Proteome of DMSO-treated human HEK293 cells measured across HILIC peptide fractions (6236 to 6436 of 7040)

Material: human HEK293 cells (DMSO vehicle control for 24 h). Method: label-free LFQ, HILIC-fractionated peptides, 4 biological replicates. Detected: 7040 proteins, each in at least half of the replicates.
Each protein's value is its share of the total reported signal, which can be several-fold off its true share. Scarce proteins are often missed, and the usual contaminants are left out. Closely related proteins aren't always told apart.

| Rank | Gene | Accession | Protein | Share (ppm) | Detected in |
| --- | --- | --- | --- | --- | --- |
| 6236 | ATPAF2 | Q8N5M1 | ATP synthase mitochondrial F1 complex assembly factor 2 | 4.6 | 2/4 |
| 6237 | FUT11 | Q495W5 | GDP-fucose protein O-fucosyltransferase 4 | 4.6 | 2/4 |
| 6238 | CENPH | Q9H3R5 | Centromere protein H | 4.6 | 3/4 |
| 6239 | INO80C | Q6PI98 | INO80 complex subunit C | 4.5 | 3/4 |
| 6240 | GATA4 | P43694 | Transcription factor GATA-4 | 4.5 | 3/4 |
| 6241 | NRF1 | Q16656 | Nuclear respiratory factor 1 | 4.5 | 3/4 |
| 6242 | SHQ1 | Q6PI26 | Protein SHQ1 homolog | 4.5 | 2/4 |
| 6243 | MT-CO1 | P00395 | Cytochrome c oxidase subunit 1 | 4.5 | 2/4 |
| 6244 | GHDC | Q8N2G8 | GH3 domain-containing protein | 4.5 | 4/4 |
| 6245 | CMC4 | P56277 | Cx9C motif-containing protein 4 | 4.5 | 2/4 |
| 6246 | TAPT1 | Q6NXT6 | Transmembrane anterior posterior transformation protein 1 homolog | 4.5 | 4/4 |
| 6247 | TSC22D1 | Q15714 | TSC22 domain family protein 1 | 4.5 | 3/4 |
| 6248 | LIG4 | P49917 | DNA ligase 4 | 4.5 | 4/4 |
| 6249 | ARID5B | Q14865 | AT-rich interactive domain-containing protein 5B | 4.5 | 3/4 |
| 6250 | LEF1 | Q9UJU2 | Lymphoid enhancer-binding factor 1 | 4.5 | 3/4 |
| 6251 | C2CD3 | Q4AC94 | C2 domain-containing protein 3 | 4.5 | 2/4 |
| 6252 | PTPRG | P23470 | Receptor-type tyrosine-protein phosphatase gamma | 4.5 | 4/4 |
| 6253 | PLPP1 | O14494 | Phospholipid phosphatase 1 | 4.5 | 2/4 |
| 6254 | CABLES1 | Q8TDN4 | CDK5 and ABL1 enzyme substrate 1 | 4.5 | 2/4 |
| 6255 | DAP | P51397 | Death-associated protein 1 | 4.5 | 2/4 |
| 6256 | TRUB2 | O95900 | Pseudouridylate synthase TRUB2, mitochondrial | 4.5 | 4/4 |
| 6257 | EPHA2 | P29317 | Ephrin type-A receptor 2 | 4.4 | 3/4 |
| 6258 | APPL2 | Q8NEU8 | DCC-interacting protein 13-beta | 4.4 | 2/4 |
| 6259 | ALKBH8 | Q96BT7 | tRNA (carboxymethyluridine(34)-5-O)-methyltransferase ALKBH8 | 4.4 | 2/4 |
| 6260 | CLN5 | O75503 | Bis(monoacylglycero)phosphate synthase CLN5 | 4.4 | 2/4 |
| 6261 | PIGH | Q14442 | Phosphatidylinositol N-acetylglucosaminyltransferase subunit H | 4.4 | 2/4 |
| 6262 | GALK2 | Q01415 | N-acetylgalactosamine kinase | 4.4 | 2/4 |
| 6263 | CARNMT1 | Q8N4J0 | Carnosine N-methyltransferase | 4.4 | 2/4 |
| 6264 | SREBF2 | Q12772 | Sterol regulatory element-binding protein 2 | 4.4 | 3/4 |
| 6265 | E2F4 | Q16254 | Transcription factor E2F4 | 4.4 | 2/4 |
| 6266 | ARV1 | Q9H2C2 | Protein ARV1 | 4.4 | 3/4 |
| 6267 | ARHGEF6 | Q15052 | Rho guanine nucleotide exchange factor 6 | 4.4 | 2/4 |
| 6268 | GON7 | Q9BXV9 | EKC/KEOPS complex subunit GON7 | 4.4 | 3/4 |
| 6269 | TRIM41 | Q8WV44 | E3 ubiquitin-protein ligase TRIM41 | 4.4 | 2/4 |
| 6270 | AP1G2 | O75843 | AP-1 complex subunit gamma-like 2 | 4.4 | 2/4 |
| 6271 | IFT172 | Q9UG01 | Intraflagellar transport protein 172 homolog | 4.4 | 4/4 |
| 6272 | PEX13 | Q92968 | Peroxisomal membrane protein PEX13 | 4.4 | 3/4 |
| 6273 | METTL26 | Q96S19 | Methyltransferase-like 26 | 4.4 | 2/4 |
| 6274 | NDST1 | P52848 | Bifunctional heparan sulfate N-deacetylase/N-sulfotransferase 1 | 4.4 | 3/4 |
| 6275 | APBA2 | Q99767 | Amyloid-beta A4 precursor protein-binding family A member 2 | 4.4 | 3/4 |
| 6276 | NEK3 | P51956 | Serine/threonine-protein kinase Nek3 | 4.4 | 2/4 |
| 6277 | RNF216 | Q9NWF9 | E3 ubiquitin-protein ligase RNF216 | 4.4 | 2/4 |
| 6278 | IFI16 | Q16666 | Gamma-interferon-inducible protein 16 | 4.4 | 3/4 |
| 6279 | AMMECR1L | Q6DCA0 | AMMECR1-like protein | 4.4 | 2/4 |
| 6280 | FMNL3 | Q8IVF7 | Formin-like protein 3 | 4.3 | 2/4 |
| 6281 | SLC35A2 | P78381 | UDP-galactose translocator | 4.3 | 2/4 |
| 6282 | SARM1 | Q6SZW1 | NAD(+) hydrolase SARM1 | 4.3 | 2/4 |
| 6283 | WDTC1 | Q8N5D0 | WD and tetratricopeptide repeats protein 1 | 4.3 | 3/4 |
| 6284 | DLX2 | Q07687 | Homeobox protein DLX-2 | 4.3 | 2/4 |
| 6285 | DYNLL2 | Q96FJ2 | Dynein light chain 2, cytoplasmic | 4.3 | 2/4 |
| 6286 | CHPT1 | Q8WUD6 | Cholinephosphotransferase 1 | 4.3 | 3/4 |
| 6287 | RGL2 | O15211 | Ral guanine nucleotide dissociation stimulator-like 2 | 4.3 | 3/4 |
| 6288 | DHRS13 | Q6UX07 | Dehydrogenase/reductase SDR family member 13 | 4.3 | 2/4 |
| 6289 | AGGF1 | Q8N302 | Angiogenic factor with G patch and FHA domains 1 | 4.3 | 2/4 |
| 6290 | CAP2 | P40123 | Adenylyl cyclase-associated protein 2 | 4.3 | 4/4 |
| 6291 | UGGT2 | Q9NYU1 | UDP-glucose:glycoprotein glucosyltransferase 2 | 4.3 | 2/4 |
| 6292 | TRDMT1 | O14717 | tRNA (cytosine(38)-C(5))-methyltransferase | 4.3 | 3/4 |
| 6293 | HEATR5A | Q86XA9 | HEAT repeat-containing protein 5A | 4.3 | 2/4 |
| 6294 | FBXW8 | Q8N3Y1 | F-box/WD repeat-containing protein 8 | 4.3 | 2/4 |
| 6295 | TAF3 | Q5VWG9 | Transcription initiation factor TFIID subunit 3 | 4.3 | 2/4 |
| 6296 | SURF1 | Q15526 | Surfeit locus protein 1 | 4.3 | 3/4 |
| 6297 | FAM234B | A2RU67 | Protein FAM234B | 4.2 | 2/4 |
| 6298 | ULBP3 | Q9BZM4 | UL16-binding protein 3 | 4.2 | 3/4 |
| 6299 | MLXIP | Q9HAP2 | MLX-interacting protein | 4.2 | 2/4 |
| 6300 | TTC9 | Q92623 | Tetratricopeptide repeat protein 9A | 4.2 | 3/4 |
| 6301 | MRPL35 | Q9NZE8 | Large ribosomal subunit protein bL35m | 4.2 | 4/4 |
| 6302 | ACAD11 | Q709F0 | Acyl-CoA dehydrogenase family member 11 | 4.2 | 2/4 |
| 6303 | CARMIL2 | Q6F5E8 | Capping protein, Arp2/3 and myosin-I linker protein 2 | 4.2 | 2/4 |
| 6304 | ANKRD50 | Q9ULJ7 | Ankyrin repeat domain-containing protein 50 | 4.2 | 3/4 |
| 6305 | EEF1AKMT4 | P0DPD7 | EEF1A lysine methyltransferase 4 | 4.2 | 3/4 |
| 6306 | DCLK1 | O15075 | Serine/threonine-protein kinase DCLK1 | 4.2 | 4/4 |
| 6307 | CDC26 | Q8NHZ8 | Anaphase-promoting complex subunit CDC26 | 4.2 | 2/4 |
| 6308 | RBM23 | Q86U06 | Probable RNA-binding protein 23 | 4.2 | 3/4 |
| 6309 | DNA2 | P51530 | DNA replication ATP-dependent helicase/nuclease DNA2 | 4.2 | 2/4 |
| 6310 | LRP2 | P98164 | Low-density lipoprotein receptor-related protein 2 | 4.2 | 2/4 |
| 6311 | C15orf61 | A6NNL5 | Uncharacterized protein C15orf61 | 4.2 | 2/4 |
| 6312 | ARSL | P51690 | Arylsulfatase L | 4.2 | 2/4 |
| 6313 | ZNF511 | Q8NB15 | Zinc finger protein 511 | 4.2 | 2/4 |
| 6314 | ZNF616 | Q08AN1 | Zinc finger protein 616 | 4.1 | 2/4 |
| 6315 | MED13L | Q71F56 | Mediator of RNA polymerase II transcription subunit 13-like | 4.1 | 2/4 |
| 6316 | RNF185 | Q96GF1 | E3 ubiquitin-protein ligase RNF185 | 4.1 | 2/4 |
| 6317 | BCL2L12 | Q9HB09 | Bcl-2-like protein 12 | 4.1 | 2/4 |
| 6318 | KLHL7 | Q8IXQ5 | Kelch-like protein 7 | 4.1 | 2/4 |
| 6319 | TBC1D9B | Q66K14 | TBC1 domain family member 9B | 4.1 | 3/4 |
| 6320 | SORBS1 | Q9BX66 | Sorbin and SH3 domain-containing protein 1 | 4.1 | 4/4 |
| 6321 | PXMP2 | Q9NR77 | Peroxisomal membrane protein 2 | 4.1 | 2/4 |
| 6322 | CDC6 | Q99741 | Cell division control protein 6 homolog | 4.1 | 4/4 |
| 6323 | C6orf47 | O95873 | Uncharacterized protein C6orf47 | 4.1 | 2/4 |
| 6324 | D2HGDH | Q8N465 | D-2-hydroxyglutarate dehydrogenase, mitochondrial | 4.1 | 3/4 |
| 6325 | ZC3H10 | Q96K80 | Zinc finger CCCH domain-containing protein 10 | 4.1 | 2/4 |
| 6326 | BOLA1 | Q9Y3E2 | BolA-like protein 1 | 4.1 | 2/4 |
| 6327 | AFG1L | Q8WV93 | AFG1-like ATPase | 4.1 | 2/4 |
| 6328 | SESN2 | P58004 | Sestrin-2 | 4.1 | 2/4 |
| 6329 | ARSB | P15848 | Arylsulfatase B | 4.1 | 2/4 |
| 6330 | DGCR6L | Q9BY27 | Protein DGCR6L | 4.1 | 2/4 |
| 6331 | CEP170B | Q9Y4F5 | Centrosomal protein of 170 kDa protein B | 4.1 | 2/4 |
| 6332 | BRMS1L | Q5PSV4 | Breast cancer metastasis-suppressor 1-like protein | 4.1 | 2/4 |
| 6333 | ZDHHC17 | Q8IUH5 | Palmitoyltransferase ZDHHC17 | 4.1 | 3/4 |
| 6334 | P4HTM | Q9NXG6 | Transmembrane prolyl 4-hydroxylase | 4 | 4/4 |
| 6335 | MAP3K5 | Q99683 | Mitogen-activated protein kinase kinase kinase 5 | 4 | 2/4 |
| 6336 | PRDM2 | Q13029 | PR domain zinc finger protein 2 | 4 | 2/4 |
| 6337 | ZFTRAF1 | P0DTL6 | Zinc finger TRAF-type-containing protein 1 | 4 | 2/4 |
| 6338 | CLK4 | Q9HAZ1 | Dual specificity protein kinase CLK4 | 4 | 2/4 |
| 6339 | GSKIP | Q9P0R6 | GSK3B-interacting protein | 4 | 3/4 |
| 6340 | MBTPS1 | Q14703 | Membrane-bound transcription factor site-1 protease | 4 | 2/4 |
| 6341 | RAB3IP | Q96QF0 | Rab-3A-interacting protein | 4 | 2/4 |
| 6342 | PTS | Q03393 | 6-pyruvoyl tetrahydrobiopterin synthase | 4 | 2/4 |
| 6343 | SLC39A3 | Q9BRY0 | Zinc transporter ZIP3 | 4 | 2/4 |
| 6344 | TAF1C | Q15572 | TATA box-binding protein-associated factor RNA polymerase I subunit C | 4 | 2/4 |
| 6345 | FDX2 | Q6P4F2 | Ferredoxin-2, mitochondrial | 4 | 4/4 |
| 6346 | RBFA | Q8N0V3 | Putative ribosome-binding factor A, mitochondrial | 4 | 2/4 |
| 6347 | PCDH10 | Q9P2E7 | Protocadherin-10 | 4 | 2/4 |
| 6348 | TRAPPC11 | Q7Z392 | Trafficking protein particle complex subunit 11 | 4 | 4/4 |
| 6349 | PTPRD | P23468 | Receptor-type tyrosine-protein phosphatase delta | 4 | 2/4 |
| 6350 | ATP11B | Q9Y2G3 | Phospholipid-transporting ATPase IF | 4 | 2/4 |
| 6351 | MND1 | Q9BWT6 | Meiotic nuclear division protein 1 homolog | 4 | 2/4 |
| 6352 | ARMH3 | Q5T2E6 | Armadillo-like helical domain-containing protein 3 | 4 | 2/4 |
| 6353 | MCUR1 | Q96AQ8 | Mitochondrial calcium uniporter regulator 1 | 4 | 2/4 |
| 6354 | CHCHD5 | Q9BSY4 | Coiled-coil-helix-coiled-coil-helix domain-containing protein 5 | 3.9 | 2/4 |
| 6355 | TEDC2 | Q7L2K0 | Tubulin epsilon and delta complex protein 2 | 3.9 | 2/4 |
| 6356 | ZNF888 | P0CJ79 | Zinc finger protein 888 | 3.9 | 2/4 |
| 6357 | AGPAT4 | Q9NRZ5 | 1-acyl-sn-glycerol-3-phosphate acyltransferase delta | 3.9 | 2/4 |
| 6358 | ZNHIT1 | O43257 | Zinc finger HIT domain-containing protein 1 | 3.9 | 2/4 |
| 6359 | FAT1 | Q14517 | Protocadherin Fat 1 | 3.9 | 3/4 |
| 6360 | ACAD8 | Q9UKU7 | Isobutyryl-CoA dehydrogenase, mitochondrial | 3.9 | 2/4 |
| 6361 | LAPTM4A | Q15012 | Lysosomal-associated transmembrane protein 4A | 3.9 | 2/4 |
| 6362 | JADE3 | Q92613 | Protein Jade-3 | 3.9 | 2/4 |
| 6363 | SLC7A6OS | Q96CW6 | Probable RNA polymerase II nuclear localization protein SLC7A6OS | 3.9 | 3/4 |
| 6364 | CADPS2 | Q86UW7 | Calcium-dependent secretion activator 2 | 3.9 | 2/4 |
| 6365 | YAE1 | Q9NRH1 | Protein YAE1 homolog | 3.9 | 2/4 |
| 6366 | GMEB1 | Q9Y692 | Glucocorticoid modulatory element-binding protein 1 | 3.9 | 2/4 |
| 6367 | CCNY | Q8ND76 | Cyclin-Y | 3.9 | 2/4 |
| 6368 | CDAN1 | Q8IWY9 | Codanin-1 | 3.9 | 3/4 |
| 6369 | LIN9 | Q5TKA1 | Protein lin-9 homolog | 3.9 | 4/4 |
| 6370 | LAMTOR2 | Q9Y2Q5 | Ragulator complex protein LAMTOR2 | 3.9 | 2/4 |
| 6371 | MBD6 | Q96DN6 | Methyl-CpG-binding domain protein 6 | 3.9 | 2/4 |
| 6372 | XYLB | O75191 | Xylulose kinase | 3.9 | 2/4 |
| 6373 | MCOLN1 | Q9GZU1 | Mucolipin-1 | 3.9 | 2/4 |
| 6374 | TSPAN6 | O43657 | Tetraspanin-6 | 3.9 | 2/4 |
| 6375 | FBRSL1 | Q9HCM7 | Fibrosin-1-like protein | 3.9 | 2/4 |
| 6376 | B3GALT6 | Q96L58 | Beta-1,3-galactosyltransferase 6 | 3.9 | 2/4 |
| 6377 | SPRED2 | Q7Z698 | Sprouty-related, EVH1 domain-containing protein 2 | 3.9 | 2/4 |
| 6378 | HDAC7 | Q8WUI4 | Histone deacetylase 7 | 3.9 | 3/4 |
| 6379 | LIMD2 | Q9BT23 | LIM domain-containing protein 2 | 3.9 | 2/4 |
| 6380 | TMLHE | Q9NVH6 | Trimethyllysine dioxygenase, mitochondrial | 3.9 | 2/4 |
| 6381 | TECPR2 | O15040 | Tectonin beta-propeller repeat-containing protein 2 | 3.8 | 2/4 |
| 6382 | AGPAT2 | O15120 | 1-acyl-sn-glycerol-3-phosphate acyltransferase beta | 3.8 | 2/4 |
| 6383 | ARHGAP11A | Q6P4F7 | Rho GTPase-activating protein 11A | 3.8 | 2/4 |
| 6384 | METAP1D | Q6UB28 | Methionine aminopeptidase 1D, mitochondrial | 3.8 | 3/4 |
| 6385 | FAM193B | Q96PV7 | Protein FAM193B | 3.8 | 2/4 |
| 6386 | PJA1 | Q8NG27 | E3 ubiquitin-protein ligase Praja-1 | 3.8 | 3/4 |
| 6387 | ACADS | P16219 | Short-chain specific acyl-CoA dehydrogenase, mitochondrial | 3.8 | 4/4 |
| 6388 | RNF13 | O43567 | E3 ubiquitin-protein ligase RNF13 | 3.8 | 2/4 |
| 6389 | MTX3 | Q5HYI7 | Metaxin-3 | 3.8 | 2/4 |
| 6390 | FCHSD2 | O94868 | F-BAR and double SH3 domains protein 2 | 3.8 | 2/4 |
| 6391 | ESCO1 | Q5FWF5 | N-acetyltransferase ESCO1 | 3.8 | 2/4 |
| 6392 | NSL1 | Q96IY1 | Kinetochore-associated protein NSL1 homolog | 3.8 | 2/4 |
| 6393 | TENM3 | Q9P273 | Teneurin-3 | 3.8 | 3/4 |
| 6394 | SELENOI | Q9C0D9 | Ethanolaminephosphotransferase 1 | 3.8 | 2/4 |
| 6395 | NAGPA | Q9UK23 | N-acetylglucosamine-1-phosphodiester alpha-N-acetylglucosaminidase | 3.8 | 2/4 |
| 6396 | MYO9A | B2RTY4 | Unconventional myosin-IXa | 3.8 | 4/4 |
| 6397 | FAM135A | Q9P2D6 | Protein FAM135A | 3.7 | 2/4 |
| 6398 | AGRN | O00468 | Agrin | 3.7 | 2/4 |
| 6399 | TRO | Q12816 | Trophinin | 3.7 | 2/4 |
| 6400 | DPH7 | Q9BTV6 | Diphthine methyltransferase | 3.7 | 2/4 |
| 6401 | SLC9A7 | Q96T83 | Sodium/hydrogen exchanger 7 | 3.7 | 2/4 |
| 6402 | HCFC2 | Q9Y5Z7 | Host cell factor 2 | 3.7 | 2/4 |
| 6403 | RSPRY1 | Q96DX4 | RING finger and SPRY domain-containing protein 1 | 3.7 | 2/4 |
| 6404 | GPRIN3 | Q6ZVF9 | G protein-regulated inducer of neurite outgrowth 3 | 3.7 | 4/4 |
| 6405 | RNF34 | Q969K3 | E3 ubiquitin-protein ligase RNF34 | 3.7 | 2/4 |
| 6406 | LSM11 | P83369 | U7 snRNA-associated Sm-like protein LSm11 | 3.7 | 3/4 |
| 6407 | ZFYVE21 | Q9BQ24 | Zinc finger FYVE domain-containing protein 21 | 3.7 | 2/4 |
| 6408 | SBF2 | Q86WG5 | Myotubularin-related protein 13 | 3.7 | 2/4 |
| 6409 | PSEN1 | P49768 | Presenilin-1 | 3.7 | 2/4 |
| 6410 | STXBP6 | Q8NFX7 | Syntaxin-binding protein 6 | 3.7 | 2/4 |
| 6411 | MEF2C | Q06413 | Myocyte-specific enhancer factor 2C | 3.7 | 3/4 |
| 6412 | HEY1 | Q9Y5J3 | Hairy/enhancer-of-split related with YRPW motif protein 1 | 3.7 | 4/4 |
| 6413 | BRAF | P15056 | Serine/threonine-protein kinase B-raf | 3.7 | 3/4 |
| 6414 | MTHFR | P42898 | Methylenetetrahydrofolate reductase (NADPH) | 3.7 | 2/4 |
| 6415 | MIEF1 | Q9NQG6 | Mitochondrial dynamics protein MIEF1 | 3.7 | 3/4 |
| 6416 | FAM83G | A6ND36 | Protein FAM83G | 3.6 | 2/4 |
| 6417 | SLC7A6 | Q92536 | Y+L amino acid transporter 2 | 3.6 | 2/4 |
| 6418 | HASPIN | Q8TF76 | Serine/threonine-protein kinase haspin | 3.6 | 2/4 |
| 6419 | MGMT | P16455 | Methylated-DNA--protein-cysteine methyltransferase | 3.6 | 2/4 |
| 6420 | SLC12A7 | Q9Y666 | Solute carrier family 12 member 7 | 3.6 | 4/4 |
| 6421 | CAPN15 | O75808 | Calpain-15 | 3.6 | 2/4 |
| 6422 | SYBU | Q9NX95 | Syntabulin | 3.6 | 2/4 |
| 6423 | PPP1R3D | O95685 | Protein phosphatase 1 regulatory subunit 3D | 3.6 | 2/4 |
| 6424 | FBLIM1 | Q8WUP2 | Filamin-binding LIM protein 1 | 3.6 | 2/4 |
| 6425 | ADAM15 | Q13444 | Disintegrin and metalloproteinase domain-containing protein 15 | 3.6 | 2/4 |
| 6426 | FGD4 | Q96M96 | FYVE, RhoGEF and PH domain-containing protein 4 | 3.6 | 2/4 |
| 6427 | CIAO3 | Q9H6Q4 | Cytosolic iron-sulfur assembly component 3 | 3.6 | 4/4 |
| 6428 | PIGG | Q5H8A4 | GPI ethanolamine phosphate transferase 2, catalytic subunit | 3.5 | 3/4 |
| 6429 | SMYD4 | Q8IYR2 | Protein-lysine N-methyltransferase SMYD4 | 3.5 | 3/4 |
| 6430 | NRP2 | O60462 | Neuropilin-2 | 3.5 | 3/4 |
| 6431 | COCH | O43405 | Cochlin | 3.5 | 2/4 |
| 6432 | MUS81 | Q96NY9 | Structure-specific endonuclease subunit MUS81 | 3.5 | 3/4 |
| 6433 | PSD3 | Q9NYI0 | PH and SEC7 domain-containing protein 3 | 3.5 | 2/4 |
| 6434 | GTPBP2 | Q9BX10 | GTP-binding protein 2 | 3.5 | 3/4 |
| 6435 | MYO10 | Q9HD67 | Unconventional myosin-X | 3.5 | 2/4 |
| 6436 | MAPK7 | Q13164 | Mitogen-activated protein kinase 7 | 3.5 | 2/4 |